Leaf proteome of wild African rice Oryza barthii infested with the leaf mite Schizotetranychus oryzae (rows 1–252 of 504)

Oryza barthii is a wild African rice species that suffered severe leaf damage and died before setting seed when exposed to the spider mite Schizotetranychus oryzae. Greenhouse-grown plants were infested by placing them next to heavily infested plants, and leaves were sampled early in the infestation. Proteins were measured by label-free data-independent mass spectrometry and identified against the cultivated rice (O. sativa japonica) reference proteome.

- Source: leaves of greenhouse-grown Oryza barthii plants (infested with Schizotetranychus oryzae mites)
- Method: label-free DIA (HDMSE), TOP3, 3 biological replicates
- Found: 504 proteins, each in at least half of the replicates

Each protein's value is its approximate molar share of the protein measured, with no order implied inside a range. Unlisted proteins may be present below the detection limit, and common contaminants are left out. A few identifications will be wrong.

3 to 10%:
Symbol	Protein
rbcL	Ribulose bisphosphate carboxylase large chain
RBCS1	Ribulose bisphosphate carboxylase small subunit, chloroplastic 2

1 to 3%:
Symbol	Description
ADI1	Ferredoxin-1, chloroplastic
atpB	ATP synthase subunit beta, chloroplastic
Os01g0501800	Os01g0501800 protein
Os01g0639900	Carbonic anhydrase
Os01g0899425	Os01g0899425 protein
Os02g0121300	Peptidyl-prolyl cis-trans isomerase
Os04g0459500	Glyceraldehyde-3-phosphate dehydrogenase
Os06g0133800	Os06g0133800 protein
Os07g0141400	Os07g0141400 protein
Os07g0544800	Oxygen-evolving enhancer protein 3, chloroplastic
Os08g0560900	Chloroplast photosystem I reaction center subunit II-like protein
RCA	Ribulose bisphosphate carboxylase/oxygenase activase, chloroplastic

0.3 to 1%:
Gene	Protein name
Act	Actin
ALDP	Fructose-bisphosphate aldolase, chloroplastic
APX1	L-ascorbate peroxidase 1, cytosolic
APX2	L-ascorbate peroxidase 2, cytosolic
atpA	ATP synthase subunit alpha, chloroplastic
BAS1	2-Cys peroxiredoxin BAS1, chloroplastic
CAB1R	Chlorophyll a-b binding protein 1, chloroplastic
CATA	Catalase isozyme A
CATC	Catalase isozyme C
COMT	Flavone 3'-O-methyltransferase 1
DHAR1	Probable glutathione S-transferase DHAR1, cytosolic
dip3	DIP3
ENO1	Enolase
GAPC1	Glyceraldehyde-3-phosphate dehydrogenase 1, cytosolic
GAPC2	Glyceraldehyde-3-phosphate dehydrogenase 2, cytosolic
GDCSH	Glycine cleavage system H protein, mitochondrial
GER5	Germin-like protein 8-14
GLN2	Glutamine synthetase, chloroplastic
GLYI-11	Lactoylglutathione lyase
LFNR1	Ferredoxin--NADP reductase, leaf isozyme 1, chloroplastic
LOC_Os03g52840	Serine hydroxymethyltransferase
LOC_Os03g56280	Malate dehydrogenase
LOC_Os10g41410	Nucleoside diphosphate kinase
LOC_Os11g13890	Chlorophyll a-b binding protein, chloroplastic
LOC_Os11g42500	Dirigent protein
LOC_Os11g42550	Dirigent protein
LOC_Os12g08770	Os12g0189400 protein
LOC_Os12g14070	70 kDa heat shock protein
LOC_Os12g38170	Os12g0569500 protein
NDKR	Nucleoside diphosphate kinase 1
OJ1528D07.7	Glyceraldehyde-3-phosphate dehydrogenase
Os01g0962700	Peroxidase
Os01g0978100	Cysteine synthase
Os02g0197600	Chlorophyll a-b binding protein, chloroplastic
Os02g0595700	Elongation factor Tu
Os02g0625500	Os02g0625500 protein
Os02g0634500	ATP-dependent Clp protease proteolytic subunit
Os02g0698000	Phosphoribulokinase
Os04g0234600	Os04g0234600 protein
Os04g0457000	Chlorophyll a-b binding protein, chloroplastic
Os04g0623800	Aminomethyltransferase
Os04g0650000	Oryzain alpha chain
Os05g0103200	Peptidyl-prolyl cis-trans isomerase
Os05g0496200	Phosphoglycerate kinase
Os06g0196300	Peroxiredoxin Q, chloroplastic
Os06g0608700	Fructose-bisphosphate aldolase
Os06g0668200	Phosphoglycerate kinase
Os07g0148900	Os07g0148900 protein
Os07g0176900	Os07g0176900 protein
Os08g0502700	Os08g0502700 protein
Os09g0535000	Os09g0535000 protein
Os09g0537700	Drought-induced S-like ribonuclease
Os10g0478200	Malate dehydrogenase, cytoplasmic
Os11g0455500	Adenosylhomocysteinase
petC	Cytochrome b6-f complex iron-sulfur subunit, chloroplastic
prx16	Peroxidase
prx65	Peroxidase
PRXIIE-2	Peroxiredoxin-2E-2, chloroplastic
psaC	Photosystem I iron-sulfur center
RCABP89	Chlorophyll a-b binding protein, chloroplastic
REFA1	Elongation factor 1-alpha
SAM1	S-adenosylmethionine synthase 1
SAM2	S-adenosylmethionine synthase 2
SODCP	Superoxide dismutase [Cu-Zn], chloroplastic
SUS1	Sucrose synthase 1
TPI	Triosephosphate isomerase, cytosolic
UGP	UTP--glucose-1-phosphate uridylyltransferase
UXS-3	Os03g0278000 protein

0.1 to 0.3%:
Gene	Protein name
24K23.14	DUF26-like protein
60SP0	Large ribosomal subunit protein uL10
ACT1	Actin-1
ADF4	Actin-depolymerizing factor 4
Aldh2b	Aldehyde dehydrogenase ALDH2b
AP25	Aspartyl protease 25
APX8	Probable L-ascorbate peroxidase 8, chloroplastic
atpE	ATP synthase epsilon chain, chloroplastic
CHI	Chalcone--flavanone isomerase
CHLI	Magnesium-chelatase subunit ChlI, chloroplastic
CSP2	Cold shock domain protein 2
FBA1	Fructose-bisphosphate aldolase 1, cytoplasmic
FBA3	Fructose-bisphosphate aldolase 3, cytoplasmic
FRK1	Fructokinase-1
FRK2	Fructokinase-2
FTSH2	ATP-dependent zinc metalloprotease FTSH 2, chloroplastic
G6PGH1	6-phosphogluconate dehydrogenase, decarboxylating 1
GF14C	14-3-3-like protein GF14-C
GF14F	14-3-3-like protein GF14-F
GLO1	Glycolate oxidase 1
GLO5	Glycolate oxidase 5
GLU	Ferredoxin-dependent glutamate synthase, chloroplastic
GME-1	GDP-mannose 3,5-epimerase 1
GSA	Glutamate-1-semialdehyde 2,1-aminomutase, chloroplastic
GSTF2	Probable glutathione S-transferase GSTF2
HSP81-2	Heat shock protein 81-2
LOC_Os03g04220	Glutathione S-transferase, N-terminal domain containing protein, expressed
LOC_Os03g04240	Glutathione S-transferase GSTF15
LOC_Os03g08440	40S ribosomal protein SA
LOC_Os03g14450	Enolase 2, putative, expressed
LOC_Os03g17070	ATP synthase B chain, chloroplast, putative, expressed
LOC_Os03g21560	Os03g0333400 protein
LOC_Os03g36750	HAD-superfamily hydrolase, subfamily IA, variant 3 containing protein, expressed
LOC_Os03g46770	Glycine-rich RNA binding protein
LOC_Os03g50480	Os03g0712700 protein
LOC_Os03g52690	CBS domain containing protein, expressed
LOC_Os03g53800	Glycosyl hydrolase family 3 N terminal domain containing protein, expressed
LOC_Os03g56670	Os03g0778100 protein
LOC_Os10g32348	Os10g0461100 protein
LOC_Os11g13750	Expressed protein
LOC_Os11g47760	DnaK-type molecular chaperone hsp70-rice
LOC_Os12g02340	Non-specific lipid-transfer protein
LOC_Os12g17910	60 kDa chaperonin alpha subunit
LOC_Os12g23180	Os12g0420200 protein
LOC_Os12g36640	Fiber protein Fb19, putative, expressed
LOC_Os12g36880	Os12g0555500 protein
LOC_Os12g38000	60S ribosomal protein L2
LOC_Os12g43600	Glycine-rich RNA-binding protein GRP1A, putative, expressed
LTP	Non-specific lipid-transfer protein 1
LTP2-A	Non-specific lipid-transfer protein 2A
Os01g0210500	Os01g0210500 protein
Os01g0233000	Salt stress root protein RS1
Os01g0502700	Histone H2A
Os01g0505400	2-hydroxyacyl-CoA lyase
Os01g0654500	Isocitrate dehydrogenase
Os01g0720500	Chlorophyll a-b binding protein, chloroplastic
Os01g0784800	Os01g0784800 protein
Os01g0813400	ADP-ribosylation factor 1
Os01g0817700	Os01g0817700 protein
Os01g0926300	Os01g0926300 protein
Os02g0103800	Ferredoxin--NADP reductase, chloroplastic
Os02g0169300	Phosphoglycerate kinase
Os02g0285300	Os02g0285300 protein
Os02g0519900	Elongation factor 2
Os02g0750100	Os02g0750100 protein
Os02g0753300	Os02g0753300 protein
Os02g0768600	Os02g0768600 protein
Os02g0794700	Leucine aminopeptidase 2, chloroplastic
Os02g0797500	Aspartate aminotransferase
Os03g0267300	Fructose-1,6-bisphosphatase, chloroplastic
Os03g0315800	Os03g0315800 protein
Os04g0456700	OSJNBa0006M15.20 protein
Os04g0490800	OSJNBa0076N16.12 protein
Os04g0658300	OSJNBa0011F23.7 protein
Os04g0688300	Peroxidase
Os05g0155100	Cytoplasmic ribosomal protein L18
Os05g0291700	Os05g0291700 protein
Os05g0303000	Os05g0303000 protein
Os05g0573700	Ketol-acid reductoisomerase, chloroplastic
Os05g0574400	Malate dehydrogenase
Os06g0114000	Os06g0114000 protein
Os06g0152100	Profilin LP04
Os06g0196900	Chaperonin
Os06g0486800	Formate dehydrogenase 1, mitochondrial
Os06g0611900	Os06g0611900 protein
Os07g0108300	Os07g0108300 protein
Os07g0180900	Os07g0180900 protein
Os07g0513000	Os07g0513000 protein
Os07g0543300	Beta-amylase
Os07g0562700	Chlorophyll a-b binding protein, chloroplastic
Os07g0570700	Ribosome-recycling factor, chloroplastic
Os07g0577600	Chlorophyll a-b binding protein, chloroplastic
Os07g0597000	Eukaryotic translation initiation factor 5A
Os07g0609000	Os07g0609000 protein
Os07g0614500	Elongation factor 1-delta 1
Os07g0662500	Elongation factor 1-beta
Os07g0664400	Os07g0664400 protein
Os08g0114300	Os08g0114300 protein
Os08g0242700	ACT domain-containing protein DS12, chloroplastic
Os08g0379400	Os08g0379400 protein
Os08g0435900	Chlorophyll a-b binding protein, chloroplastic
Os08g0504500	Os08g0504500 protein
Os08g0557100	Os08g0557100 protein
Os09g0438700	Chaperonin
Os09g0565200	Os09g0565200 protein
Os11g0455800	Serine hydroxymethyltransferase
Os12g0124000	Os12g0124000 protein
Os12g0207500	ATP synthase subunit beta
Os12g0548300	Nucleoside diphosphate kinase
Os12g0623900	5-methyltetrahydropteroyltriglutamate--homocysteine methyltransferase 1
Os12g0624000	5-methyltetrahydropteroyltriglutamate--homocysteine methyltransferase 2
OSJNBa0049B20.25	Os01g0249200 protein
P0047B08.9	Malate dehydrogenase
PAL	Phenylalanine ammonia-lyase
PDX11	Probable pyridoxal 5'-phosphate synthase subunit PDX1.1
petA	Cytochrome f
PETE	Plastocyanin, chloroplastic
POX22.3	Peroxidase 22.3
prx15	Peroxidase
prx27	Peroxidase
prx29	Peroxidase
PRXIIC	Peroxiredoxin-2C
PSAH	Photosystem I reaction center subunit VI, chloroplastic
psbA	Photosystem II protein D1
psbE	Cytochrome b559 subunit alpha
R40C1	Ricin B-like lectin R40C1
R40G2	Ricin B-like lectin R40G2
RACK1A	Small ribosomal subunit protein RACK1z
RAN2	GTP-binding nuclear protein Ran-2
RCABP69	Chlorophyll a-b binding protein, chloroplastic
RCS1	Cysteine synthase
ROMT-15	Tricin synthase 1
RPE	Ribulose-phosphate 3-epimerase, chloroplastic
RPS27AA	Ubiquitin-ribosomal protein eS31z fusion protein
SDH1	Succinate dehydrogenase [ubiquinone] flavoprotein subunit, mitochondrial
SODCC1	Superoxide dismutase [Cu-Zn] 1
SUS2	Sucrose synthase 2
TCTP	Translationally-controlled tumor protein homolog
TRXM	Thioredoxin M5, chloroplastic
TUBA	Tubulin alpha-2 chain
TUBB1	Tubulin beta-1 chain
TUBB5	Tubulin beta-5 chain
UAM1	UDP-arabinopyranose mutase 1
VDAC2	Mitochondrial outer membrane protein porin 2

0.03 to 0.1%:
Symbol	Protein
CATB	Catalase isozyme B
CGTb	Glycosyltransferase
GLN1-1	Glutamine synthetase cytosolic isozyme 1-1
LOC_Os03g02780	Histone H4
LOC_Os03g27260	40S ribosomal protein S6
LOC_Os03g58050	40S ribosomal protein S18, putative, expressed
LOC_Os10g35810	Os10g0502000 protein
LTP110-A	Non-specific lipid-transfer protein 3
Os01g0723400	Malic enzyme
Os02g0101500	Os02g0101500 protein
Os02g0817700	3-ketoacyl-CoA thiolase-like protein
Os04g0688100	Peroxidase
Os05g0508500	Thioredoxin
Os06g0701100	Os06g0701100 protein
Os08g0366000	Os08g0366000 protein
Os08g0382400	Os08g0382400 protein
Os08g0440800	Glyceraldehyde-3-phosphate dehydrogenase
Os11g0148500	Pyruvate kinase 1, cytosolic
PPDK1	Pyruvate, phosphate dikinase 1, chloroplastic
PSBS1	Photosystem II 22 kDa protein 1, chloroplastic
RIC1	Ras-related protein RIC1
RPS8	Small ribosomal subunit protein eS8
SALT	Salt stress-induced protein
TRXH	Thioredoxin H1
TUBA1	Tubulin alpha-1 chain
TUBB4	Tubulin beta-4 chain

Photosynthetic and carbon-fixation proteins dominate, led by Rubisco and Rubisco activase. Chloroplast Cu-Zn superoxide dismutase, catalase C and a dirigent protein are also among the more abundant proteins. Protein names refer to O. sativa genes because a cultivated rice database was used.